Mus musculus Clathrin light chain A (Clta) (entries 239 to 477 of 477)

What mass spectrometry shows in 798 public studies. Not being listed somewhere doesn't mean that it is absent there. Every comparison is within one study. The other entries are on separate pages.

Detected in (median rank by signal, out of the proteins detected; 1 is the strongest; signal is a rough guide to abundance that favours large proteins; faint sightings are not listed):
• mesangial cells — #1200 of 3500 (1 study)
• KPK cells — #1200 of 3700 (1 study)
• diaphragm — #1600 of 6100 (1 study)
• heart left ventricle — #1200 of 3500 (2 studies, 670 to 1800)
• pancreas — #1800 of 7400 (2 studies, 1000 to 2500)
• flexor digitorum brevis muscle — #840 of 1700 (1 study)
• heart — #1300 of 4100 (23 studies, middle half 1000 to 1500)
• colonic mucus — #810 of 1500 (1 study)
• right ventricle — #1500 of 4900 (3 studies, 800 to 1900)
• pulmonary artery smooth muscle cells — #990 of 2200 (1 study)
• brown adipose tissue — #1400 of 4600 (9 studies, middle half 900 to 1900)
• ileum (Mus musculus with Schistosoma mansoni) — #690 of 1100 (1 study)
• corpus callosum — #1500 of 5100 (2 studies, 670 to 2300)
• glomerular endothelial cells — #1400 of 4000 (1 study)
• skeletal muscle — #1300 of 3800 (9 studies, middle half 980 to 1800)
• lung fibroblasts — #1800 of 7100 (1 study)
• late 1-cell embryo — #1600 of 5200 (2 studies, 780 to 2400)
• pancreatic cancer organoids — #1600 of 5100 (1 study)
• left ventricle — #1500 of 4800 (5 studies, 1100 to 1900)
• lymph node T cells — #1900 of 7000 (1 study)
• lung tumor — #1600 of 5000 (2 studies, 740 to 2400)
• muscle-tendon junction — #1300 of 3400 (1 study)
• N9 microglia — #1800 of 6300 (1 study)
• gonadal white adipose tissue — #730 of 1000 (1 study)
• soleus muscle — #1300 of 3500 (6 studies, 420 to 2300)
• lineage-negative bone marrow cells — #1400 of 4000 (1 study)
• spermatogonia — #1800 of 5900 (2 studies, 520 to 3000)
• embryo head — #2000 of 7400 (1 study)
• activated B cells — #2100 of 7800 (2 studies, 840 to 3400)
• head — #1800 of 5800 (1 study)
• leukemia stem cells — #1900 of 6100 (2 studies, 1500 to 2200)
• colon absorptive progenitor cells — #980 of 1600 (1 study)
• gastric epithelial cells — #1600 of 4400 (1 study)
• C2C12 cells — #1900 of 6100 (2 studies, 290 to 3500)
• pericytes — #1700 of 5000 (1 study)
• pancreatic beta cells — #1300 of 2700 (2 studies, 210 to 2400)
• mixed forebrain culture — #1400 of 3300 (1 study)
• visceral adipose tissue — #2000 of 6300 (2 studies, 1600 to 2400)
• tenocytes — #2000 of 6200 (1 study)
• Th2 cells — #2200 of 7200 (2 studies, 1100 to 3300)
• cancer-associated fibroblasts — #1900 of 5500 (1 study)
• KP-1 cells — #1600 of 3600 (1 study)
• saliva — #1400 of 2700 (1 study)
• cortical cultures (Mus musculus with Human alphaherpesvirus 1) — #1700 of 4100 (1 study)
• cardiomyocytes — #2000 of 5800 (2 studies, 1800 to 2300)
• rectus femoris muscle — #1400 of 2700 (1 study)
• immortalized macrophages — #1600 of 3400 (2 studies, 1300 to 1900)
• cortical neurons (Mus musculus with West Nile virus) — #1900 of 4800 (1 study)
• inhibitory forebrain neurons — #1700 of 3800 (1 study)
• lung tumor-derived cells — #1200 of 2000 (1 study)
• adipose tissue — #2200 of 6500 (1 study)
• CGR8 cells — #2200 of 6000 (1 study)
• MH22a cells — #2200 of 6300 (1 study)
• Pfa1 embryonic fibroblasts — #1500 of 2800 (1 study)
• colon (Mus musculus with Citrobacter rodentium) — #2000 of 4700 (1 study)
• lens fiber cells — #1400 of 2300 (1 study)
• urine — #1300 of 2000 (1 study)
• EpH4 cells — #1200 of 1800 (1 study)
• kidney (Mus musculus with Mouse kidney parvovirus) — #1300 of 2100 (1 study)
• alveolar type 2 cells — #1800 of 3700 (1 study)
• subcutaneous adipose tissue — #2300 of 6200 (2 studies, 2200 to 2500)
• muscle — #1800 of 3500 (1 study)
• extensor digitorum longus muscle — #1800 of 3400 (2 studies, 1100 to 2500)
• natural killer cells — #2100 of 4600 (1 study)
• thoracic aorta — #2800 of 7900 (1 study)
• gastrocnemius muscle — #2100 of 4100 (3 studies, 1400 to 2600)
• lymph node fibroblastic reticular cells — #1700 of 2800 (1 study)
• forebrain excitatory neurons — #2300 of 4700 (1 study)
• Th17 cells — #2400 of 4600 (2 studies, 1400 to 3400)
• quadriceps muscle — #2700 of 4700 (2 studies, 2500 to 2800)
• hepatoma cells — #3600 of 8600 (1 study)
• E0771 cells — #3100 of 6000 (1 study)
• ML-1 cells — #3600 of 7000 (1 study)

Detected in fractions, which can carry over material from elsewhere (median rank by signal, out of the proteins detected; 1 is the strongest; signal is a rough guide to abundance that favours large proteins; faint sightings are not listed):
• E0771 LM2 cells, plasma membrane — #45 of 3300 (1 study)
• brain, peptide fraction (molecular weight cut-off filtrate) — #23 of 630 (1 study)
• cortical neuron soma, soma — #99 of 5800 (1 study)
• cortical neuron neurites, neurites — #120 of 4500 (1 study)
• kidney, nuclear extract — #150 of 7200 (1 study)
• RAW264.7 cells, exosomes — #53 of 790 (1 study)
• prostate dorsolateral lobe, extracellular matrix — #78 of 1200 (1 study)
• iKras PDAC cells, OOPS organic phase — #140 of 2600 (1 study)
• cerebral cortex, synaptic fraction — #130 of 1700 (1 study)
• RAW264.7 cells, extracellular vesicles — #100 of 930 (1 study)
• Engelbreth-Holm-Swarm sarcoma, extracellular matrix — #140 of 1600 (1 study)
• hippocampus, P2 membrane fraction — #180 of 2900 (1 study)
• stem cells, chromatin — #220 of 4300 (1 study)
• small intestinal epithelial cells, cytosol — #250 of 4900 (1 study)
• K7M2 cells, extracellular vesicles — #96 of 700 (1 study)
• MIN6 cells, extracellular vesicles — #120 of 1100 (1 study)
• striatum synaptosomes, synaptosomes — #200 of 2500 (1 study)
• gonadal white adipocytes, culture medium — #340 of 6900 (1 study)
• brain, mitochondria — #230 of 3100 (1 study)
• cerebral cortex, synaptosomes — #460 of 8100 (1 study)
• bone marrow neutrophils, neutrophil extracellular traps — #350 of 4600 (1 study)
• bone marrow, cytoplasm — #440 of 7300 (1 study)
• inferior colliculus, synaptosome-enriched P2 fraction — #360 of 4700 (1 study)
• cortical neurons, membranes — #240 of 2100 (1 study)
• lung, nuclear extract — #450 of 7400 (1 study)
• MC3T3-E1 cells, matrix vesicles — #220 of 1600 (1 study)
• RAW264.7 osteoclast-like cells, extracellular vesicles — #130 of 610 (1 study)
• liver, nuclear extract — #450 of 6500 (1 study)
• hippocampus, synaptosomes — #350 of 4000 (4 studies, 120 to 570)
• striatum, synaptosomes — #500 of 7800 (1 study)
• hepatic stellate cells, cytosol — #320 of 3100 (1 study)
• hippocampus, soluble fraction — #220 of 1500 (1 study)
• cerebral cortex, cytosol — #540 of 8200 (1 study)
• hippocampus, cytosol — #570 of 7800 (1 study)
• pancreas, peptide fraction (molecular weight cut-off filtrate) — #150 of 510 (1 study)
• small intestinal epithelial cells, membranes — #530 of 6400 (1 study)
• synaptosomes — #370 of 3000 (1 study)
• cytotoxic T cells, extracellular vesicles — #270 of 1500 (1 study)
• cerebral cortex, synaptoneurosomes — #520 of 5500 (2 studies, 290 to 750)
• MH-S cells, extracellular vesicles — #480 of 4300 (1 study)
• brain, synaptosomes — #310 of 1800 (1 study)
• striatum, synaptic mitochondria — #240 of 1000 (1 study)
• primary hepatocytes, culture medium — #410 of 2900 (1 study)
• bone marrow neutrophils, neutrophil extracellular traps (Mus musculus with SFTS virus) — #510 of 4200 (1 study)
• striatum, crude synaptosomes — #220 of 830 (1 study)
• B16-F10 cells, extracellular vesicles — #320 of 1500 (1 study)
• brain, membranes — #380 of 2300 (2 studies, 190 to 580)
• dental epithelium, nucleus — #380 of 2000 (1 study)
• bone marrow-derived dendritic cells, phagosomes — #420 of 2300 (1 study)
• spinal cord, insoluble fraction — #550 of 3800 (1 study)
• blood plasma, extracellular vesicles — #320 of 1200 (2 studies, 200 to 440)
• MIN6 cells, culture medium — #310 of 1100 (1 study)
• brain endothelial cells, extracellular vesicles — #660 of 4900 (1 study)
• astrocytes, culture medium — #550 of 3400 (1 study)
• brain, synaptoneurosomes — #620 of 4300 (1 study)
• 4T1 cells, extracellular vesicles — #320 of 1100 (1 study)
• 9091 pancreatic cancer cells, culture medium — #510 of 2700 (1 study)
• cerebral cortex, synaptic membranes — #330 of 1100 (1 study)
• SCLC cells, extracellular vesicles — #490 of 2300 (1 study)
• cancer-associated fibroblasts, culture medium — #600 of 3400 (1 study)
• J774 macrophages, light membranes — #570 of 3100 (1 study)
• cerebellum, synaptic membranes — #580 of 3000 (1 study)
• GT1-7 cells, mitochondria — #650 of 3400 (1 study)
• brain endothelial cells, culture medium — #500 of 2000 (1 study)
• embryonic stem cells, nucleus — #780 of 4900 (2 studies, 690 to 880)
• striatum, synaptic membranes — #550 of 2400 (1 study)
• GT1-7 cells, light organelle pellet — #670 of 3500 (1 study)
• lung, extracellular vesicles — #590 of 2600 (1 study)
• embryonic stem cells, mitotic chromosomes — #660 of 3100 (1 study)
• brain microvessels, microvascular fragments — #1100 of 9100 (1 study)
• hepatic stellate cells, membranes — #740 of 3900 (1 study)
• 8661 pancreatic cancer cells, culture medium — #620 of 2600 (1 study)
• neocortex, polysomes — #540 of 2000 (1 study)
• brown adipocytes, mitochondria — #730 of 3200 (1 study)
• hippocampus, synaptic membranes — #690 of 2900 (1 study)
• embryonic stem cells, cytosol — #760 of 3300 (1 study)
• retina, membranes — #900 of 4200 (1 study)
• mesothelial cells, cytosol — #920 of 4200 (1 study)
• embryonic fibroblasts, membranes — #910 of 3700 (1 study)
• retina photoreceptor segments, photoreceptor segments — #880 of 3000 (1 study)
• liver, membranes — #960 of 3500 (1 study)
• liver, cytoplasm — #1500 of 6600 (1 study)
• pluripotent stem cells, chromatin — #1400 of 5600 (1 study)
• bone marrow, membranes — #1800 of 8500 (1 study)
• mesothelial cells, membranes — #1500 of 6000 (1 study)

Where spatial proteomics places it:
• plasma membrane — cortical neurons

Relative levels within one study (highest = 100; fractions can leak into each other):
• telencephalon 100, cerebellum 81, spleen 54, kidney 46, down to liver 36
• brain 100, kidney 24, liver 16
• lung 100, thymus 79, spleen 54, kidney 39
• tendon 100, muscle-tendon junction 54, skeletal muscle 48
• cultured microglia 100, microglia 78, BV-2 cells 41
• brain 100, kidney 42, liver 27
• brain 100, kidney 74, subcutaneous white adipose tissue 58, gonadal adipose tissue 44, down to spleen 4
• dorsal spinal cord 100, dorsal root ganglion 95, sciatic nerve 57, paw skin 30
• fractions of 4T1 cells: 2800 g pellet 100, large extracellular vesicles 100, small extracellular vesicles 80, blebbisomes 70, down to motile vesicles 32

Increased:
• angiotensin II infusion vs saline — aorta segments of adult male Ldlr-/- mice — 1.7-fold (n=48)
• high-fat diet vs regular chow diet, 3 months — aorta of Ldlr-deficient mice — 1.6-fold (n=4)
• TLR9 ligand added vs none, in wild-type B cells stimulated with anti-IgM and anti-CD40 — splenic CD23+ B cells from mice, purified and stimulated in vitro — 1.5-fold (n=4)
• TLR9 ligand added vs none, in Rock1 knockout B cells stimulated with anti-IgM and anti-CD40 — splenic CD23+ B cells from mice, purified and stimulated in vitro — 1.5-fold (n=4)
• 4 weeks vs 1 week of age — brain of C57BL/6J mice — 2-fold (n=9)
• insulin (10 nM, 6 h) vs untreated — conditioned serum-free medium of differentiated C2C12 myotubes — 2.4-fold (n=5)
• Ant2 knockout vs wild type — CD8 T cells from spleen of mice — quantified only in Ant2 knockout (n=5)
• Lsd1 knockout vs wild type — mouse CCE embryonic stem cells — 1.3-fold (n=4)
• medium from Atg7 knockout adipocytes vs medium from wild type adipocytes, both on high-fat diet — medium conditioned for 24 h by gonadal white adipose tissue adipocytes from high-fat-diet-fed mice — 2.1-fold (n=4)
• heterozygous Chchd10 mutant knock-in vs wild type — heart tissue of mice — 1.5-fold (n=4)
• AAV wild-type Rbm20 vs PBS, in wild-type mice — hearts of mice — 1.4-fold (n=4)
• day 4 neutrophils vs day 0 progenitors, control cells — neutrophils differentiated from mouse Hoxb8 cells for 4 days vs mouse Hoxb8 cell-derived progenitors, before differentiation — 1.7-fold (n=3)
• unilateral ureteral obstruction vs sham operation — kidney of adult mice — 1.5-fold (n=5)
• Apc/Smad4 intestinal cancer cachexia vs wild-type littermates, females — liver of C57BL/6N-background mice — 1.3-fold (n=2)
• hepatocyte Tsc1 knockout with RagA GTP vs wild type — livers of adult female mice after 24 h fasting — 1.3-fold (n=4)
• IL-4 vs untreated — cultured primary mouse mast cells — 2.3-fold (n=4)
• IgE and IL-4 vs untreated — cultured primary mouse mast cells — 2.1-fold (n=4)
• IgE and IL-33 vs untreated — cultured primary mouse mast cells — 1.7-fold (n=4)
• IL-4 and IL-33 vs untreated — cultured primary mouse mast cells — 2.2-fold (n=4)
• IgE, IL-4 and IL-33 vs untreated — cultured primary mouse mast cells — 2.2-fold (n=4)
• postnatal day 5 vs day 2 — oocytes isolated from mouse ovaries — 1.9-fold (n=6)
• Pkp2 conditional knockout vs control — right ventricle of mice — 1.3-fold (n=5)
• round spermatids vs late diplotene spermatocytes — sorted male germ cells from mouse testis — 2.4-fold (n=3)
• smooth muscle-specific LRP1 knockout vs wild type — superior mesenteric artery of 14-week-old mice — 8.9-fold (n=4)
• human aromatase overexpression (AROM+) vs wild type — testis of 11-month-old male mice — 1.8-fold (n=3)

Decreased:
• anti-CD40 (40 h) vs naive — B cells purified from lymph nodes of adult C57BL/6 mice — 2-fold (n=3)
• CD3/CD28 activation for 48 h vs non-stimulated, empty vector — primary CD4+ T cells from mice transduced with an empty vector — 1.7-fold (n=4)
• DSS colitis day 80 vs healthy — decellularized extracellular matrix of colon from mice — 6.6-fold (n=5)
• wild-type LSD1 rescue vs Lsd1 knockout — mouse CCE embryonic stem cells — 1.5-fold (n=4)
• postnatal day 30 vs postnatal day 1, wild type — whole lenses of postnatal day 30 C57BL/6J mice vs whole lenses of postnatal day 1 C57BL/6J mice — 1.5-fold (n=3)
• NPLC0393 vs no NPLC0393, both with CCl4 — liver of male C57BL/6 mice — 1.3-fold (n=3)
• day 21 vs day 7 of osteogenic differentiation — matrix vesicles isolated from extracellular matrix of MC3T3-E1 mouse osteoblast cultures — 4.6-fold (n=3)
• Ndufs4 knockout vs non-targeting control — allograft tumors of mouse melanoma cells grown in C57BL/6 mice — 1.7-fold (n=4)
• 14-week-old vs 4-week-old females — paw skin (dermis and epidermis) of C57BL/6J mice — 1.9-fold (n=4)
• 24 h 2D culture of primary hepatocytes vs whole liver — primary hepatocytes isolated from liver of adult male C57BL/6NTac mice and 2D-cultured vs liver of adult male C57BL/6NTac mice — 3.5-fold (n=8)
• zygotene vs leptotene spermatocytes — sorted male germ cells from mouse testis — 2.2-fold (n=3)

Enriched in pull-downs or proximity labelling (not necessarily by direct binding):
• AP-2 alpha immunoprecipitation vs control IgG immunoprecipitation — anti-AP-2 alpha and control IgG immunoprecipitates from cerebellum of 8-week-old wild-type mice — quantified only in AP-2 alpha IP (n=4)
• AP-2α pull-down vs control IgG — anti-AP-2α pull-downs from embryonic mouse telencephalon (cortex) lysates vs anti-IgG pull-downs from embryonic mouse telencephalon (cortex) lysates — quantified only in AP-2α pull-down (n=5)
• EU-labelled vs no-EU control, 2 h of NANOG degradation — EU-RNA click-chemistry pull-downs from mouse embryonic stem cells — quantified only in EU 2 h (n=3)
• biotin-labelled p300 proximity pull-down vs no-biotin control — streptavidin pull-downs from mouse gastruloids expressing a p300 proximity-labelling fusion — 2.3-fold (n=3)
• APEX2 labeling vs APEX2-negative control — streptavidin pull-downs from medial forebrain bundle of adult mice with APEX2 expressed in dopaminergic neurons — 11-fold (n=4)
• CHD1 antibody pull-down vs IgG control pull-down — anti-CHD1 pull-downs of crosslinked chromatin from mouse prostate adenocarcinoma epithelial cells vs anti-IgG pull-downs of crosslinked chromatin from mouse prostate adenocarcinoma epithelial cells — 6.5-fold (n=2)
• wild-type Cplx4 peptide pull-down vs SNARE-binding-deficient mutant Cplx4 peptide pull-down — Cplx4 peptide affinity purifications from detergent extracts of adult mouse retina — 2.1-fold (n=6, technical repeats)
• APEX2 labeling vs APEX2-negative control — streptavidin pull-downs from striatum of adult mice with APEX2 expressed in dopaminergic neurons — 43-fold (n=4)
• Anxa1-Cre APEX2 pull-down vs Cre-negative control, Lrrk2 G2019S vehicle — streptavidin pull-downs of APEX2-biotinylated proteins from the striatum of adult mice with Anxa1-Cre-targeted dopamine axons — 9.2-fold (n=3)
• APEX2 labeling vs APEX2-negative control — streptavidin pull-downs from ventral midbrain of adult mice with APEX2 expressed in dopaminergic neurons — 19-fold (n=4)

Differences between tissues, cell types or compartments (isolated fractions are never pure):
• MoVes vs small EVs — extracellular vesicles from mouse 4T1 breast cancer cells — 2.2-fold lower (n=3)
• MoVes vs large EVs — extracellular vesicles from mouse 4T1 breast cancer cells — 3.6-fold lower (n=3)
• CD11b-high vs CD11b-low precursors, both from control mice — Mus musculus bone marrow monocytes — 1.7-fold higher (n=4)
• MDVs vs parental mitochondria, PINK1 wild-type — Mus musculus brain — 6-fold higher (n=3)
• MDVs vs parental mitochondria, PINK1 knockout — Mus musculus brain — 6.6-fold higher (n=3)
• pericentric heterochromatin vs whole nuclei, brain — Mus musculus brain — quantified only in brain nuclei (n=3)
• isolated brain endothelial cells vs full brain tissue — Mus musculus — 4.1-fold lower (n=4)
• GFP-positive interneurons vs GFP-negative cells, both from sham mice — Mus musculus — 2.2-fold lower (n=6)
• kidney vs brain — Mus musculus — 4.2-fold lower (n=2)
• kidney vs brain — Mus musculus — 2.4-fold lower (n=2)
• kidney vs liver, ZT4 — Mus musculus nuclear extract — 2.5-fold higher (n=3)
• kidney vs liver, ZT7 — Mus musculus nuclear extract — 2-fold higher (n=3)
• left atrium vs left ventricle — heart tissue of mice — 1.7-fold higher (n=3)
• liver vs brain — Mus musculus — 6.2-fold lower (n=2)
• liver vs brain — Mus musculus — 3.8-fold lower (n=2)
• lung vs kidney — Mus musculus — 1.9-fold higher (n=3)
• nucleus vs cytosol — mouse neural stem cells — 1.6-fold lower (n=4)
• pDC vs cDC2 — Mus musculus — 2.1-fold higher (n=4)
• right atrium vs right ventricle — heart tissue of mice — 1.8-fold higher (n=3)
• exosomes vs parental cell lysate — Mus musculus T-cell blasts — 46-fold higher (n=3)
• TIS vs parental cell lysate — Mus musculus T-cell blasts — 24-fold higher (n=3)
• exosomes vs parental cell lysate — Mus musculus T-cell blasts — 5.8-fold higher (n=3)
• tendon vs central muscle — soleus muscle of mice, dissected into parts — 2.1-fold higher (n=4)
• tendon vs muscle-tendon junction — soleus muscle of mice, dissected into parts — 1.7-fold higher (n=4)

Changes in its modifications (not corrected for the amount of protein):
• S104 phosphorylation (O08585): Ybx1 shRNA knockdown vs non-targeting shRNA — mouse Ba/F3 pro-B cells expressing JAK2 V617F — 2-fold lower (n=4)